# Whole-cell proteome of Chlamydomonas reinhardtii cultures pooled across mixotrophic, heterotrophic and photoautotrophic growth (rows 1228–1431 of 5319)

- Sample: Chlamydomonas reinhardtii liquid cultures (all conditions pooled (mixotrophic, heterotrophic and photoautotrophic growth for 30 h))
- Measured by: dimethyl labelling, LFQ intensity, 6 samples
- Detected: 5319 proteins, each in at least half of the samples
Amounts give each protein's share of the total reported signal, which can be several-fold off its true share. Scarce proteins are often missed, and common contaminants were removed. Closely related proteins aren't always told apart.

| rank | symbol | protein name | amount (ppm) |
| --- | --- | --- | --- |
| 1228 | Cre06.g251600.t1.2 |  | 100 |
| 1229 | CHLRE_07g352850v5 | Uncharacterized protein | 100 |
| 1230 | CHLRE_13g578100v5 | Uncharacterized protein | 100 |
| 1231 | CHLRE_11g467668v5 | NADH dehydrogenase [ubiquinone] 1 beta subcomplex subunit 9 | 100 |
| 1232 | Cre16.g683050.t1.1 |  | 100 |
| 1233 | Cre07.g342150.t1.2 |  | 100 |
| 1234 | CHLRE_06g278162v5 | Pherophorin-C3 protein | 100 |
| 1235 | CHLRE_15g636800v5 | Glutathione S-transferase | 100 |
| 1236 | CHLRE_02g107300v5 | 4-hydroxy-tetrahydrodipicolinate synthase | 100 |
| 1237 | CHLRE_11g478240v5 | COP9 signalosome complex subunit 4 | 100 |
| 1238 | CHLRE_16g685573v5 | Uncharacterized protein | 100 |
| 1239 | CHLRE_06g286250v5 | Mitochondrial carrier protein | 100 |
| 1240 | CHLRE_12g524400v5 | HP domain-containing protein | 99 |
| 1241 | CHLRE_13g607650v5 | EF-hand domain-containing protein | 99 |
| 1242 | CHLRE_06g274650v5 | NAD(P)-binding domain-containing protein | 99 |
| 1243 | CHLRE_01g038850v5 | Uncharacterized protein | 99 |
| 1244 | CHLRE_11g478700v5 | peptidylprolyl isomerase | 99 |
| 1245 | CHLRE_01g044650v5 | SMP-LTD domain-containing protein | 98 |
| 1246 | CHLRE_24g755497v5 | Uncharacterized protein | 98 |
| 1247 | CHLRE_12g558100v5 | Protein arginine N-methyltransferase domain-containing protein | 98 |
| 1248 | CHLRE_17g700750v5 | GPR1/FUN34/yaaH family protein | 98 |
| 1249 | CHLRE_17g742200v5 | Regulator of chromosome condensation | 98 |
| 1250 | CHLRE_12g555250v5 | NADH:ubiquinone oxidoreductase B14 subunit | 97 |
| 1251 | CHLRE_06g299650v5 | ATP-dependent Clp protease proteolytic subunit | 97 |
| 1252 | CHLRE_12g522350v5 | Tryptophan--tRNA ligase, cytoplasmic | 97 |
| 1253 | CHLRE_03g180850v5 | Protein transport protein SEC23 | 97 |
| 1254 | CHLRE_11g468359v5 | Pherophorin domain-containing protein | 97 |
| 1255 | CHLRE_13g562450v5 | Importin N-terminal domain-containing protein | 97 |
| 1256 | CHLRE_12g540076v5 | FACT complex subunit | 97 |
| 1257 | CHLRE_10g424400v5 | Proteasome subunit beta | 96 |
| 1258 | CHLRE_10g441200v5 | HTH La-type RNA-binding domain-containing protein | 96 |
| 1259 | CHLRE_06g262850v5 | Uncharacterized protein | 95 |
| 1260 | CHLRE_06g278087v5 | DUF7605 domain-containing protein | 95 |
| 1261 | CHLRE_04g216950v5 | beta-ketoacyl-[acyl-carrier-protein] synthase III | 95 |
| 1262 | CHLRE_01g035850v5 | COP-II coat subunit | 95 |
| 1263 | CHLRE_08g373250v5 | Proteasome subunit alpha type | 95 |
| 1264 | CHLRE_16g683550v5 | Methionine synthase reductase | 95 |
| 1265 | CHLRE_07g342350v5 | Phosphodiesterase | 95 |
| 1266 | CHLRE_06g307200v5 | Negatively light-regulated protein | 95 |
| 1267 | CHLRE_12g484700v5 | Uncharacterized protein | 95 |
| 1268 | Cre06.g275350.t1.1 |  | 94 |
| 1269 | CHLRE_03g178250v5 | NADH:ubiquinone oxidoreductase 13 kD-like subunit | 94 |
| 1270 | CHLRE_03g192550v5 | DNA repair protein RAD50 | 94 |
| 1271 | CHLRE_16g652100v5 | Methionine aminopeptidase 2 | 94 |
| 1272 | CHLRE_12g494350v5 | Transmembrane 9 superfamily member | 93 |
| 1273 | CHLRE_06g262900v5 | Phosphofructokinase domain-containing protein | 93 |
| 1274 | CHLRE_12g520350v5 | Aldehyde dehydrogenase domain-containing protein | 93 |
| 1275 | CHLRE_01g054600v5 | TIR domain-containing protein | 93 |
| 1276 | CHLRE_06g300750v5 | Intron-binding protein aquarius | 93 |
| 1277 | CHLRE_03g171100v5 | Uncharacterized protein | 93 |
| 1278 | CHLRE_13g567850v5 | H/ACA ribonucleoprotein complex subunit | 93 |
| 1279 | CHLRE_11g467640v5 | Uncharacterized protein | 93 |
| 1280 | CHLRE_06g250800v5 | WW domain-containing protein | 93 |
| 1281 | CHLRE_03g199423v5 | Dihydroorotate dehydrogenase (quinone), mitochondrial | 93 |
| 1282 | CHLRE_02g106850v5 | Uncharacterized protein | 93 |
| 1283 | CHLRE_17g723250v5 | Uncharacterized protein | 92 |
| 1284 | CHLRE_03g172850v5 | Cysteine synthase | 92 |
| 1285 | CHLRE_10g452350v5 | Uncharacterized protein | 92 |
| 1286 | CHLRE_12g554850v5 | Uncharacterized protein | 92 |
| 1287 | ND5 | NADH-ubiquinone oxidoreductase chain 5 | 92 |
| 1288 | CHLRE_12g557250v5 | Dynamin N-terminal domain-containing protein | 92 |
| 1289 | CHLRE_12g492350v5 | Uncharacterized protein | 92 |
| 1290 | CHLRE_06g296500v5 | Uncharacterized protein | 91 |
| 1291 | CHLRE_12g484200v5 | Uncharacterized protein | 91 |
| 1292 | CHLRE_03g195650v5 | Small ribosomal subunit protein uS10 domain-containing protein | 91 |
| 1293 | CHLRE_15g643600v5 | Iron-sulfur cluster assembly protein | 91 |
| 1294 | CHLRE_12g503650v5 | Methyltransferase type 11 domain-containing protein | 91 |
| 1295 | CHLRE_13g568400v5 | AAA+ ATPase domain-containing protein | 91 |
| 1296 | CHLRE_03g169900v5 | CR008 protein | 90 |
| 1297 | CHLRE_16g686200v5 | alpha,alpha-trehalose-phosphate synthase (UDP-forming) | 90 |
| 1298 | CHLRE_07g343850v5 | Armadillo repeat-containing protein 6 | 90 |
| 1299 | CHLRE_04g225350v5 | GYF domain-containing protein | 90 |
| 1300 | CHLRE_01g033350v5 | Aldehyde dehydrogenase domain-containing protein | 90 |
| 1301 | CHLRE_14g614100v5 | Dolichyl-diphosphooligosaccharide--protein glycosyltransferase 48 kDa subunit | 90 |
| 1302 | CHLRE_16g669650v5 | Uncharacterized protein | 90 |
| 1303 | Q39580 | Dynein 8 kDa light chain, flagellar outer arm | 90 |
| 1304 | CHLRE_02g101950v5 | RRM domain-containing protein | 89 |
| 1305 | CHLRE_02g143000v5 | Glycerol-3-phosphate acyltransferase, chloroplastic | 89 |
| 1306 | CHLRE_17g715750v5 | Uncharacterized protein | 89 |
| 1307 | CHLRE_11g475000v5 | Intraflagellar transport protein 121 | 89 |
| 1308 | CHLRE_17g696850v5 | HVA22-like protein | 89 |
| 1309 | CHLRE_03g195388v5 | Uncharacterized protein | 88 |
| 1310 | CHLRE_19g750847v5 | Band 7 domain-containing protein | 88 |
| 1311 | CHLRE_09g388500v5 | Rubisco LSMT substrate-binding domain-containing protein | 88 |
| 1312 | CHLRE_10g430400v5 | Ribosomal protein L37 | 88 |
| 1313 | CHLRE_01g013350v5 | Uncharacterized protein | 88 |
| 1314 | CHLRE_03g155001v5 | isoamylase | 88 |
| 1315 | CHLRE_02g146600v5 | MHD domain-containing protein | 88 |
| 1316 | CHLRE_11g482001v5 | Uncharacterized protein | 88 |
| 1317 | Cre13.g590500.t1.1 |  | 88 |
| 1318 | CHLRE_09g390615v5 | Fungal lipase-type domain-containing protein | 88 |
| 1319 | CHLRE_11g467575v5 | Clp R domain-containing protein | 88 |
| 1320 | Cre06.g257000.t1.2 |  | 88 |
| 1321 | CHLRE_05g237400v5 | diaminopimelate epimerase | 88 |
| 1322 | CHLRE_04g226250v5 | Protein kinase domain-containing protein | 88 |
| 1323 | CHLRE_10g461000v5 | Uncharacterized protein | 88 |
| 1324 | CHLRE_12g498450v5 | RCC1-like domain-containing protein | 88 |
| 1325 | CHLRE_06g251450v5 | Quinolinate synthase, chloroplastic | 88 |
| 1326 | CHLRE_10g436350v5 | shikimate kinase | 87 |
| 1327 | CHLRE_03g169150v5 | RRM domain-containing protein | 87 |
| 1328 | CHLRE_16g653700v5 | PH domain-containing protein | 87 |
| 1329 | CHLRE_07g341550v5 | Uncharacterized protein | 87 |
| 1330 | CHLRE_07g314650v5 | Uncharacterized protein | 87 |
| 1331 | CHLRE_01g031050v5 | Transcription elongation factor SPT5 | 87 |
| 1332 | CHLRE_09g392282v5 | Uncharacterized protein | 87 |
| 1333 | Cre04.g221700.t1.2 |  | 87 |
| 1334 | CHLRE_01g001750v5 | peptidylprolyl isomerase | 86 |
| 1335 | CHLRE_10g453450v5 | Small nuclear ribonucleoprotein Sm D2 | 86 |
| 1336 | CHLRE_16g670973v5 | Uncharacterized protein | 86 |
| 1337 | CHLRE_03g161800v5 | Midasin | 86 |
| 1338 | CHLRE_03g168550v5 | Amino acid transporter transmembrane domain-containing protein | 86 |
| 1339 | CHLRE_17g717800v5 | Nuclear pore protein | 86 |
| 1340 | CHLRE_09g387393v5 | histone deacetylase | 85 |
| 1341 | CHLRE_03g192850v5 | RNA cytidine acetyltransferase | 85 |
| 1342 | CHLRE_12g484250v5 | Dynein-1, subspecies f | 85 |
| 1343 | CHLRE_11g476650v5 | pullulanase | 85 |
| 1344 | CHLRE_04g217932v5 | 50S ribosomal protein L35 | 85 |
| 1345 | CHLRE_07g350500v5 | valine--tRNA ligase | 85 |
| 1346 | CHLRE_09g409100v5 | Uroporphyrinogen-III synthase | 85 |
| 1347 | CHLRE_16g681850v5 | Uridine kinase | 85 |
| 1348 | CHLRE_02g073750v5 | Kinesin-like protein | 84 |
| 1349 | CHLRE_12g489150v5 | SH2 domain-containing protein | 84 |
| 1350 | CHLRE_06g273500v5 | Apyrase | 84 |
| 1351 | CHLRE_06g308350v5 | Serine/threonine-protein phosphatase | 84 |
| 1352 | CHLRE_12g517400v5 | Uncharacterized protein | 84 |
| 1353 | CHLRE_14g610501v5 | Uncharacterized protein | 84 |
| 1354 | CHLRE_08g373100v5 | Cytochrome P450 | 83 |
| 1355 | CHLRE_07g341850v5 | Translation initiation factor IF-2, chloroplastic | 83 |
| 1356 | CHLRE_03g177500v5 | HVA22-like protein | 83 |
| 1357 | CHLRE_03g182950v5 | RNA helicase | 83 |
| 1358 | Cre09.g393173.t1.1 |  | 83 |
| 1359 | CHLRE_02g077650v5 | Tyrosine specific protein phosphatases domain-containing protein | 82 |
| 1360 | CHLRE_12g495650v5 | Guanine nucleotide-binding protein subunit beta-like protein | 82 |
| 1361 | CHLRE_16g678000v5 | Uncharacterized protein | 82 |
| 1362 | CHLRE_16g664600v5 | NADH dehydrogenase [ubiquinone] 1 alpha subcomplex subunit 13 | 81 |
| 1363 | CHLRE_03g144707v5 | phosphoglucomutase (alpha-D-glucose-1,6-bisphosphate-dependent) | 81 |
| 1364 | Cre13.g585150.t1.2 |  | 81 |
| 1365 | CHLRE_02g080350v5 | Ubiquitin carboxyl-terminal hydrolase | 81 |
| 1366 | CHLRE_06g307450v5 | Splicing factor 3A subunit 1 | 81 |
| 1367 | CHLRE_08g368950v5 | 3-dehydroquinate synthase, chloroplastic | 81 |
| 1368 | CHLRE_13g578451v5 | leucine--tRNA ligase | 81 |
| 1369 | CHLRE_07g330750v5 | Pherophorin domain-containing protein | 81 |
| 1370 | CHLRE_02g085950v5 | Uncharacterized protein | 81 |
| 1371 | CHLRE_14g629550v5 | THUMP domain-containing protein | 81 |
| 1372 | CHLRE_06g273413v5 | SAM-dependent MTase RsmB/NOP-type domain-containing protein | 80 |
| 1373 | CHLRE_16g655150v5 | Uncharacterized protein | 80 |
| 1374 | CHLRE_07g324550v5 | Putative D-lactate dehydrogenase | 80 |
| 1375 | Cre09.g392467.t1.1 |  | 80 |
| 1376 | CHLRE_01g019850v5 | AAA+ ATPase domain-containing protein | 80 |
| 1377 | CHLRE_13g575900v5 | SERRATE/Ars2 C-terminal domain-containing protein | 80 |
| 1378 | CHLRE_03g165000v5 | Translation factor GUF1 homolog, chloroplastic | 80 |
| 1379 | CHLRE_09g391949v5 | Splicing factor U2af large subunit | 80 |
| 1380 | CHLRE_06g278169v5 | Uncharacterized protein | 79 |
| 1381 | CHLRE_02g143650v5 | Uncharacterized protein | 79 |
| 1382 | CHLRE_12g523050v5 | 1-phosphatidylinositol-3-phosphate 5-kinase | 79 |
| 1383 | rpoA | DNA-directed RNA polymerase subunit alpha | 79 |
| 1384 | Cre03.g154350.t1.2 |  | 79 |
| 1385 | CHLRE_10g435850v5 | Ketopantoate reductase N-terminal domain-containing protein | 79 |
| 1386 | CHLRE_06g252450v5 | Uncharacterized protein | 79 |
| 1387 | CHLRE_09g403900v5 | HNH nuclease domain-containing protein | 79 |
| 1388 | CHLRE_15g636050v5 | TPM domain-containing protein | 79 |
| 1389 | CHLRE_16g678213v5 | Palmitoyl-protein thioesterase 1 | 79 |
| 1390 | CHLRE_07g333950v5 | SM/Sec1-family protein | 79 |
| 1391 | Cre06.g268600.t1.2 |  | 79 |
| 1392 | CHLRE_02g092350v5 | Uncharacterized protein | 79 |
| 1393 | CHLRE_09g404650v5 | Vacuolar protein sorting-associated protein 51 homolog | 79 |
| 1394 | CHLRE_03g153450v5 | Uncharacterized protein | 78 |
| 1395 | CHLRE_13g607050v5 | Sulfurtransferase | 78 |
| 1396 | CHLRE_11g467556v5 | DAAF9 N-terminal domain-containing protein | 78 |
| 1397 | CHLRE_16g679500v5 | NADH:ubiquinone oxidoreductase B8 subunit | 78 |
| 1398 | CHLRE_05g233303v5 | UDP-glucose:glycoprotein glucosyltransferase | 78 |
| 1399 | CHLRE_01g028600v5 | Ketoreductase domain-containing protein | 77 |
| 1400 | CHLRE_10g421300v5 | Uncharacterized protein | 77 |
| 1401 | CHLRE_12g497350v5 | Uncharacterized protein | 77 |
| 1402 | CHLRE_01g026900v5 | FAD-binding domain-containing protein | 77 |
| 1403 | Cre01.g052250.t1.2 |  | 77 |
| 1404 | CHLRE_13g570350v5 | ABC1 atypical kinase-like domain-containing protein | 77 |
| 1405 | CHLRE_04g214501v5 | polyribonucleotide nucleotidyltransferase | 77 |
| 1406 | CHLRE_16g674515v5 | Uncharacterized protein | 77 |
| 1407 | CHLRE_16g656950v5 | Uncharacterized protein | 77 |
| 1408 | CHLRE_02g077750v5 | Flagellar associated protein | 77 |
| 1409 | CHLRE_16g688302v5 | Uncharacterized protein | 77 |
| 1410 | CHLRE_07g318350v5 | Uncharacterized protein | 77 |
| 1411 | CHLRE_06g292500v5 | Uncharacterized protein | 77 |
| 1412 | CHLRE_08g358540v5 | YdbS-like PH domain-containing protein | 76 |
| 1413 | CHLRE_12g556600v5 | NADP-dependent glyceraldehyde-3-phosphate dehydrogenase | 76 |
| 1414 | CHLRE_06g284250v5 | Chlorophyll a-b binding protein, chloroplastic | 76 |
| 1415 | CHLRE_12g558700v5 | Nucleoside diphosphate kinase | 76 |
| 1416 | CHLRE_12g551900v5 | Uncharacterized protein | 76 |
| 1417 | CHLRE_06g262050v5 | Aldose 1-epimerase | 76 |
| 1418 | CHLRE_03g193700v5 | AB hydrolase-1 domain-containing protein | 76 |
| 1419 | CHLRE_13g592050v5 | allantoinase | 76 |
| 1420 | CHLRE_17g702750v5 | 3-dehydrosphinganine reductase | 76 |
| 1421 | CHLRE_01g012450v5 | HECT-type E3 ubiquitin transferase | 76 |
| 1422 | CHLRE_16g659350v5 | Uncharacterized protein | 76 |
| 1423 | CHLRE_13g577900v5 | Chromatin target of PRMT1 protein C-terminal domain-containing protein | 75 |
| 1424 | CHLRE_16g694208v5 | PHD-type domain-containing protein | 75 |
| 1425 | CHLRE_09g398067v5 | peptidylprolyl isomerase | 75 |
| 1426 | CHLRE_12g521350v5 | Uncharacterized protein | 75 |
| 1427 | CHLRE_06g296250v5 | Lysine--tRNA ligase | 75 |
| 1428 | CHLRE_11g467759v5 | Uncharacterized protein | 75 |
| 1429 | CHLRE_16g685450v5 | AAA+ ATPase domain-containing protein | 75 |
| 1430 | CHLRE_17g705500v5 | Pherophorin domain-containing protein | 74 |
| 1431 | CHLRE_04g215600v5 | Thiol methyltransferase 2 | 74 |